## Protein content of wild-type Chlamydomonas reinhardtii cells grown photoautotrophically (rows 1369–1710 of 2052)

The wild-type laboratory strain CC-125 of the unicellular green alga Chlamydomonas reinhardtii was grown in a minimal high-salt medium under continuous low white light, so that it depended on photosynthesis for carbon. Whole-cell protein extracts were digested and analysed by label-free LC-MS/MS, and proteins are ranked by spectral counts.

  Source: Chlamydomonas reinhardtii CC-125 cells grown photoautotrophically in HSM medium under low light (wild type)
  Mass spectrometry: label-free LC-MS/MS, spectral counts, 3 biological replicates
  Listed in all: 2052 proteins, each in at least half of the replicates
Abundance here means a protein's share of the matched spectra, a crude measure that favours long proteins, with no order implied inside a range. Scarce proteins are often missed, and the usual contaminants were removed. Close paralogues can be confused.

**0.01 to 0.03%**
gene	protein
CAH2	Carbonic anhydrase 2
CCS1	Cytochrome c biogenesis protein CCS1, chloroplastic
CHLREDRAFT_190403	Mitochondrial cardiolipin hydrolase
CHLRE_01g001550v5	Translation initiation factor IF-3
CHLRE_01g012350v5	Uncharacterized protein
CHLRE_01g019850v5	AAA+ ATPase domain-containing protein
CHLRE_01g020305v5	Uncharacterized protein
CHLRE_01g028900v5	Sulfotransferase
CHLRE_01g029450v5	FACT complex subunit SSRP1
CHLRE_01g030200v5	PPM-type phosphatase domain-containing protein
CHLRE_01g037850v5	Lipoyl-binding domain-containing protein
CHLRE_01g039150v5	Protein TIC 20
CHLRE_01g049000v5	4a-hydroxytetrahydrobiopterin dehydratase
CHLRE_01g049132v5	ADP-ribosyl cyclase/cyclic ADP-ribose hydrolase
CHLRE_01g049600v5	CGL160/ATPI domain-containing protein
CHLRE_01g050150v5	NADH:flavin oxidoreductase/NADH oxidase N-terminal domain-containing protein
CHLRE_01g051000v5	Methyltransferase domain-containing protein
CHLRE_01g052000v5	CobW C-terminal domain-containing protein
CHLRE_02g074150v5	histidine kinase
CHLRE_02g074650v5	ACB domain-containing protein
CHLRE_02g077800v5	Flagellar associated protein
CHLRE_02g080350v5	Ubiquitin carboxyl-terminal hydrolase
CHLRE_02g091150v5	COP-II coat subunit
CHLRE_02g095133v5	NAD(P)-binding domain-containing protein
CHLRE_02g104650v5	RRM domain-containing protein
CHLRE_02g105650v5	Uncharacterized protein
CHLRE_02g119550v5	Uncharacterized protein
CHLRE_02g141550v5	Lon N-terminal domain-containing protein
CHLRE_02g143550v5	Uncharacterized protein
CHLRE_02g145100v5	Calcium-transporting ATPase
CHLRE_03g145507v5	Uncharacterized protein
CHLRE_03g145547v5	NADH-cytochrome b5 reductase
CHLRE_03g162550v5	Nucleoside phosphorylase domain-containing protein
CHLRE_03g167250v5	Uncharacterized protein
CHLRE_03g172500v5	Ubiquinol oxidase
CHLRE_03g175250v5	Squalene synthase
CHLRE_03g178450v5	Protein groES
CHLRE_03g181250v5	NAD(P)-binding domain-containing protein
CHLRE_03g185500v5	Inositol hexakisphosphate and diphosphoinositol-pentakisphosphate kinase
CHLRE_03g189300v5	Plastid lipid-associated protein/fibrillin conserved domain-containing protein
CHLRE_03g189950v5	STI1 domain-containing protein
CHLRE_03g192350v5	Kelch repeat protein
CHLRE_03g193950v5	Ferredoxin-thioredoxin reductase catalytic chain, chloroplastic
CHLRE_03g196850v5	U3 small nucleolar RNA-associated protein 15 C-terminal domain-containing protein
CHLRE_03g197000v5	Ribosome production factor 2 homolog
CHLRE_03g199759v5	Uncharacterized protein
CHLRE_03g202113v5	Phosphoribosylaminoimidazole-succinocarboxamide synthase, chloroplastic
CHLRE_03g206929v5	Peptidase M50 domain-containing protein
CHLRE_03g207713v5	isoamylase
CHLRE_04g211600v5	non-specific serine/threonine protein kinase
CHLRE_04g220350v5	V-type proton ATPase subunit a
CHLRE_04g221400v5	Uncharacterized protein
CHLRE_04g225350v5	GYF domain-containing protein
CHLRE_05g230600v5	UV-B photoreceptor
CHLRE_05g233303v5	UDP-glucose:glycoprotein glucosyltransferase
CHLRE_05g233950v5	Cyanobacterial aminoacyl-tRNA synthetase CAAD domain-containing protein
CHLRE_05g241750v5	Protein-serine/threonine kinase
CHLRE_05g242858v5	Uncharacterized protein
CHLRE_05g247851v5	Granulins domain-containing protein
CHLRE_06g260450v5	Uncharacterized protein
CHLRE_06g261700v5	Ribosome assembly factor mrt4
CHLRE_06g262900v5	Phosphofructokinase domain-containing protein
CHLRE_06g264050v5	Ysc84 actin-binding domain-containing protein
CHLRE_06g268750v5	Malic enzyme
CHLRE_06g270100v5	1,4-alpha-glucan branching enzyme
CHLRE_06g273000v5	Uncharacterized protein
CHLRE_06g278086v5	Uncharacterized protein
CHLRE_06g278165v5	Peptidase M11 gametolysin domain-containing protein
CHLRE_06g278211v5	Uncharacterized protein
CHLRE_06g278236v5	Methyltransferase type 11 domain-containing protein
CHLRE_06g280050v5	Uncharacterized protein
CHLRE_06g291850v5	Uncharacterized protein
CHLRE_06g296500v5	Uncharacterized protein
CHLRE_06g300750v5	Intron-binding protein aquarius
CHLRE_06g304800v5	Epidermal growth factor receptor substrate 15
CHLRE_06g308450v5	Uncharacterized protein
CHLRE_06g310100v5	Protein kinase domain-containing protein
CHLRE_06g311850v5	Haloacid dehalogenase-like hydrolase
CHLRE_07g322176v5	DNA-directed RNA polymerase subunit beta
CHLRE_07g325734v5	Nucleoside diphosphate kinase
CHLRE_07g330100v5	dolichyl-diphosphooligosaccharide--protein glycotransferase
CHLRE_07g330300v5	RRM domain-containing protein
CHLRE_07g334100v5	SEC7 domain-containing protein
CHLRE_07g337300v5	Protein kinase domain-containing protein
CHLRE_07g342250v5	Prefoldin subunit 2
CHLRE_07g356600v5	Bifunctional lysine-specific demethylase and histidyl-hydroxylase
CHLRE_07g356850v5	UspA domain-containing protein
CHLRE_08g358900v5	Hypoxanthine phosphoribosyltransferase
CHLRE_08g370450v5	GrpE protein homolog
CHLRE_08g373250v5	Proteasome subunit alpha type
CHLRE_08g375900v5	Eukaryotic translation initiation factor 2A
CHLRE_08g378000v5	DFDF domain-containing protein
CHLRE_08g378850v5	ribose-phosphate diphosphokinase
CHLRE_08g378900v5	NADH-ubiquinone oxidoreductase chain 3
CHLRE_08g385200v5	Small nuclear ribonucleoprotein E
CHLRE_09g387000v5	Uncharacterized protein
CHLRE_09g389450v5	RING-type E3 ubiquitin transferase
CHLRE_09g393765v5	LysM domain-containing protein
CHLRE_09g394350v5	Uncharacterized protein
CHLRE_09g394621v5	CBM20 domain-containing protein
CHLRE_09g395880v5	Uncharacterized protein
CHLRE_09g398067v5	peptidylprolyl isomerase
CHLRE_09g403182v5	S1 motif domain-containing protein
CHLRE_09g415600v5	CBM20 domain-containing protein
CHLRE_10g418950v5	Kinesin motor domain-containing protein
CHLRE_10g419050v5	Uncharacterized protein
CHLRE_10g420700v5	Uncharacterized protein
CHLRE_10g428200v5	Uncharacterized protein
CHLRE_10g429150v5	anthranilate phosphoribosyltransferase
CHLRE_10g443850v5	Uncharacterized protein
CHLRE_10g448650v5	DAGKc domain-containing protein
CHLRE_10g454734v5	Chlorophyll a-b binding protein, chloroplastic
CHLRE_10g456750v5	GST N-terminal domain-containing protein
CHLRE_11g467612v5	Arsenite methyltransferase
CHLRE_11g467640v5	Uncharacterized protein
CHLRE_11g467707v5	ATP synthase F1 complex delta/epsilon subunit N-terminal domain-containing protein
CHLRE_11g467725v5	Uncharacterized protein
CHLRE_12g484700v5	Uncharacterized protein
CHLRE_12g485550v5	hydroxymethylglutaryl-CoA lyase
CHLRE_12g490850v5	Importin N-terminal domain-containing protein
CHLRE_12g493150v5	Vitamin K epoxide reductase domain-containing protein
CHLRE_12g500400v5	Uncharacterized protein
CHLRE_12g508000v5	Protein TIC 40, chloroplastic
CHLRE_12g511050v5	Uncharacterized protein
CHLRE_12g518650v5	3-beta hydroxysteroid dehydrogenase/isomerase domain-containing protein
CHLRE_12g523200v5	Histone-binding protein RBBP4-like N-terminal domain-containing protein
CHLRE_12g524400v5	HP domain-containing protein
CHLRE_12g528950v5	PUM-HD domain-containing protein
CHLRE_12g529600v5	DNA-directed RNA polymerase subunit
CHLRE_12g534600v5	Uncharacterized protein
CHLRE_12g537550v5	Uncharacterized protein
CHLRE_12g538100v5	Uncharacterized protein
CHLRE_12g538700v5	Letm1 RBD domain-containing protein
CHLRE_12g548000v5	BP28 C-terminal domain-containing protein
CHLRE_12g550400v5	Uncharacterized protein
CHLRE_12g553100v5	Enhancer of mRNA-decapping protein 4 C-terminal domain-containing protein
CHLRE_12g555250v5	NADH:ubiquinone oxidoreductase B14 subunit
CHLRE_12g555450v5	Inositol polyphosphate multikinase
CHLRE_12g555951v5	CMP/dCMP-type deaminase domain-containing protein
CHLRE_13g567850v5	H/ACA ribonucleoprotein complex subunit
CHLRE_13g568800v5	Mitochondrial NADH:ubiquinone oxidoreductase 18 kDa subunit
CHLRE_13g569200v5	Signal recognition particle 54 kDa protein
CHLRE_13g571700v5	Calcium-dependent protein kinase
CHLRE_13g581850v5	Protein kinase domain-containing protein
CHLRE_13g584850v5	Uncharacterized protein
CHLRE_13g590300v5	CYTH domain-containing protein
CHLRE_13g591400v5	pantothenate kinase
CHLRE_13g606050v5	Tyrosine--tRNA ligase
CHLRE_13g607450v5	Dihydroxyacetone kinase
CHLRE_14g611300v5	Channelopsin 1
CHLRE_14g611700v5	LysM domain-containing protein
CHLRE_14g611950v5	Uncharacterized protein
CHLRE_14g612700v5	Dynein regulatory complex subunit 7
CHLRE_14g613800v5	Uncharacterized protein
CHLRE_14g615800v5	CASTOR/POLLUX/SYM8 ion channel conserved domain-containing protein
CHLRE_14g618950v5	ER membrane protein complex subunit 10
CHLRE_16g652100v5	Methionine aminopeptidase 2
CHLRE_16g653350v5	UDP-3-O-acyl-N-acetylglucosamine deacetylase
CHLRE_16g657350v5	Uncharacterized protein
CHLRE_16g661050v5	Uncharacterized protein
CHLRE_16g661900v5	ATP-dependent RNA helicase
CHLRE_16g663400v5	Uncharacterized protein
CHLRE_16g669525v5	ABC transporter domain-containing protein
CHLRE_16g675350v5	tripeptidyl-peptidase II
CHLRE_16g675450v5	Short-chain dehydrogenase/reductase
CHLRE_16g675500v5	peptidylprolyl isomerase
CHLRE_16g677500v5	Adenylyl-sulfate kinase
CHLRE_16g682900v5	ATP-dependent Clp protease proteolytic subunit
CHLRE_16g684150v5	DUF7880 domain-containing protein
CHLRE_16g687300v5	Uncharacterized protein
CHLRE_16g695100v5	Acyl-CoA oxidase
CHLRE_17g697050v5	Uncharacterized protein
CHLRE_17g709950v5	Uncharacterized protein
CHLRE_17g715350v5	Arf-GAP domain-containing protein
CHLRE_17g716400v5	ZN622/Rei1/Reh1 zinc finger C2H2-type domain-containing protein
CHLRE_17g717100v5	Protein kinase domain-containing protein
CHLRE_17g725350v5	Glucosidase 2 subunit beta
CHLRE_17g725550v5	glucose-6-phosphate dehydrogenase (NADP(+))
CHLRE_17g732300v5	Galactokinase
CHLRE_17g736650v5	Aminopeptidase N
CHLRE_17g742450v5	glutathione transferase
CHLRE_17g744897v5	Uncharacterized protein
CHLRE_17g746597v5	Carboxypeptidase
CHLRE_17g747297v5	peptidyl-tRNA hydrolase
Cre01.g065822.t1.1	
Cre03.g199800.t1.1	
Cre05.g248500.t1.2	
Cre06.g252000.t1.2	
Cre06.g278163.t1.1	
Cre06.g304500.t1.2	
Cre06.g309000.t1.2	
Cre16.g680230.t1.1	
NP_958393.1_36	photosystem I assembly protein Ycf3
NP_958397.1_40	RNA polymerase beta subunit II
NP_958421.1_64	hypothetical protein
RSP4	Flagellar radial spoke protein 4
TRXH	Thioredoxin H-type

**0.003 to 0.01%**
gene	protein_name
CHLRE_01g011500v5	MPN domain-containing protein
CHLRE_01g013600v5	BAT2 N-terminal domain-containing protein
CHLRE_01g015950v5	Threonylcarbamoyl-AMP synthase
CHLRE_01g017300v5	Uncharacterized protein
CHLRE_01g022500v5	Uncharacterized protein
CHLRE_01g022650v5	Beta-ureidopropionase
CHLRE_01g023787v5	ABC transporter domain-containing protein
CHLRE_01g028200v5	RNA helicase
CHLRE_01g034380v5	RanBP2-type domain-containing protein
CHLRE_01g036850v5	Proline dehydrogenase
CHLRE_01g042200v5	Uncharacterized protein
CHLRE_01g044650v5	SMP-LTD domain-containing protein
CHLRE_01g045640v5	Carbohydrate kinase PfkB domain-containing protein
CHLRE_01g063997v5	LsmAD domain-containing protein
CHLRE_02g077401v5	Uncharacterized protein
CHLRE_02g085950v5	Uncharacterized protein
CHLRE_02g087600v5	Uncharacterized protein
CHLRE_02g093350v5	Uncharacterized protein
CHLRE_02g103550v5	Uncharacterized protein
CHLRE_02g108450v5	Uncharacterized protein
CHLRE_02g110250v5	J domain-containing protein
CHLRE_02g113700v5	UVR domain-containing protein
CHLRE_02g142126v5	Uncharacterized protein
CHLRE_03g155200v5	chorismate mutase
CHLRE_03g158800v5	S-formylglutathione hydrolase
CHLRE_03g161400v5	Tryptophan synthase
CHLRE_03g167400v5	Uncharacterized protein
CHLRE_03g170350v5	Uncharacterized protein
CHLRE_03g173350v5	CR074 protein
CHLRE_03g197350v5	Uncharacterized protein
CHLRE_03g199150v5	NAD-dependent epimerase/dehydratase domain-containing protein
CHLRE_03g199983v5	Serine/threonine-protein phosphatase
CHLRE_03g200543v5	Mitochondrial carrier protein
CHLRE_03g202400v5	Mitochondrial carrier protein
CHLRE_03g203800v5	Uncharacterized protein
CHLRE_04g216600v5	AAA+ ATPase domain-containing protein
CHLRE_04g217934v5	Uncharacterized protein
CHLRE_04g222800v5	LciD
CHLRE_04g226250v5	Protein kinase domain-containing protein
CHLRE_04g227350v5	CCR4-NOT transcription complex subunit 3
CHLRE_04g231026v5	Chromo domain-containing protein
CHLRE_05g241650v5	acylaminoacyl-peptidase
CHLRE_05g242400v5	Uncharacterized protein
CHLRE_05g245102v5	Uncharacterized protein
CHLRE_05g245550v5	1-phosphatidylinositol 4-kinase
CHLRE_05g246800v5	GUN4-like domain-containing protein
CHLRE_06g259450v5	Uncharacterized protein
CHLRE_06g278097v5	Uncharacterized protein
CHLRE_06g284700v5	alanine transaminase
CHLRE_06g288500v5	Nucleotide-diphospho-sugar transferase domain-containing protein
CHLRE_06g296983v5	SUMO-activating enzyme subunit
CHLRE_06g299000v5	Uncharacterized protein
CHLRE_07g315700v5	peptidylprolyl isomerase
CHLRE_07g319950v5	Uncharacterized protein
CHLRE_07g326600v5	protein disulfide-isomerase
CHLRE_07g331250v5	Spermatogenesis-associated protein 20-like TRX domain-containing protein
CHLRE_07g333150v5	Uncharacterized protein
CHLRE_07g333950v5	SM/Sec1-family protein
CHLRE_07g342920v5	Xaa-Pro dipeptidase
CHLRE_07g346800v5	FAD-dependent oxidoreductase domain-containing protein 1
CHLRE_07g347050v5	EF-hand domain-containing protein
CHLRE_07g350400v5	Peptidyl-prolyl cis-trans isomerase
CHLRE_08g372000v5	Uncharacterized protein
CHLRE_08g375550v5	Methyltransferase type 11 domain-containing protein
CHLRE_08g383300v5	Uncharacterized protein
CHLRE_08g384000v5	Cytochrome P450
CHLRE_09g386700v5	Kinesin-like protein
CHLRE_09g390319v5	SEC7 domain-containing protein
CHLRE_09g390604v5	Uncharacterized protein
CHLRE_09g397250v5	Fatty acid desaturase domain-containing protein
CHLRE_09g401701v5	Uncharacterized protein
CHLRE_09g406983v5	CobW C-terminal domain-containing protein
CHLRE_09g407016v5	CobW/HypB/UreG nucleotide-binding domain-containing protein
CHLRE_09g407600v5	Thiaminase-2/PQQC domain-containing protein
CHLRE_09g407801v5	Protein kinase domain-containing protein
CHLRE_09g408300v5	Uncharacterized protein
CHLRE_10g425050v5	Uncharacterized protein
CHLRE_10g427250v5	Profilin
CHLRE_10g430000v5	Uncharacterized protein
CHLRE_10g435850v5	Ketopantoate reductase N-terminal domain-containing protein
CHLRE_10g437950v5	alpha-mannosidase
CHLRE_10g439700v5	RRM domain-containing protein
CHLRE_10g466250v5	Small-subunit processome Utp21 domain-containing protein
CHLRE_11g467556v5	DAAF9 N-terminal domain-containing protein
CHLRE_11g467590v5	Uncharacterized protein
CHLRE_11g467699v5	SM/Sec1-family protein
CHLRE_11g467708v5	Uncharacterized protein
CHLRE_12g484250v5	Dynein-1, subspecies f
CHLRE_12g487700v5	Flagellar associated protein
CHLRE_12g501100v5	TRAM domain-containing protein
CHLRE_12g502250v5	Plastid lipid-associated protein/fibrillin conserved domain-containing protein
CHLRE_12g503650v5	Methyltransferase type 11 domain-containing protein
CHLRE_12g505650v5	Uncharacterized protein
CHLRE_12g507150v5	Uncharacterized protein
CHLRE_12g513150v5	DEK-C domain-containing protein
CHLRE_12g513500v5	Uncharacterized protein
CHLRE_12g518900v5	NADP-dependent oxidoreductase domain-containing protein
CHLRE_12g519450v5	Glycolipid transfer protein domain-containing protein
CHLRE_12g520200v5	CREG-like beta-barrel domain-containing protein
CHLRE_12g521350v5	Uncharacterized protein
CHLRE_12g534350v5	3-hydroxybutyryl-CoA dehydrogenase
CHLRE_12g537450v5	Uncharacterized protein
CHLRE_12g541777v5	SET domain-containing protein
CHLRE_12g543902v5	glycerol kinase
CHLRE_12g549450v5	Fumarylacetoacetase-like C-terminal domain-containing protein
CHLRE_12g551950v5	Protein LHCP TRANSLOCATION DEFECT
CHLRE_12g553678v5	Uncharacterized protein
CHLRE_12g554103v5	Uncharacterized protein
CHLRE_13g566450v5	Protein kinase domain-containing protein
CHLRE_13g568400v5	AAA+ ATPase domain-containing protein
CHLRE_13g579582v5	starch synthase
CHLRE_13g582800v5	ATP-grasp domain-containing protein
CHLRE_13g587100v5	Uncharacterized protein
CHLRE_13g603850v5	Uncharacterized protein
CHLRE_13g605650v5	Aldehyde dehydrogenase domain-containing protein
CHLRE_13g607300v5	Mitogen-activated protein kinase
CHLRE_14g625450v5	MPBQ/MBSQ family SAM-binding methyltransferase profile domain-containing protein
CHLRE_14g626200v5	procollagen-proline 4-dioxygenase
CHLRE_14g630301v5	CRM domain-containing protein
CHLRE_15g638400v5	UspA domain-containing protein
CHLRE_15g640250v5	60S ribosomal export protein NMD3
CHLRE_16g659400v5	non-specific serine/threonine protein kinase
CHLRE_16g660800v5	Tim44-like domain-containing protein
CHLRE_16g678000v5	Uncharacterized protein
CHLRE_16g681238v5	TrmE-type G domain-containing protein
CHLRE_16g682800v5	Uncharacterized protein
CHLRE_16g684350v5	Uncharacterized protein
CHLRE_16g687182v5	SAM domain-containing protein
CHLRE_16g687966v5	SAM domain-containing protein
CHLRE_17g703850v5	Uncharacterized protein
CHLRE_17g706600v5	Uncharacterized protein
CHLRE_17g706800v5	Isochorismatase-like domain-containing protein
CHLRE_17g717800v5	Nuclear pore protein
CHLRE_17g723550v5	histidinol-phosphatase
CHLRE_17g724150v5	Dynamin-related GTPase
CHLRE_17g739550v5	Uncharacterized protein
CHLRE_26g756797v5	Proteasome subunit beta
CHLRE_36g759747v5	Uncharacterized protein
Cre02.g092600.t1.2	
Cre03.g156600.t1.2	
Cre10.g449250.t1.2	
Cre13.g585150.t1.2	
GP1	Vegetative cell wall protein gp1
petM	Cytochrome b6-f complex subunit 7, chloroplastic
Q39592	Dynein 16 kDa light chain, flagellar outer arm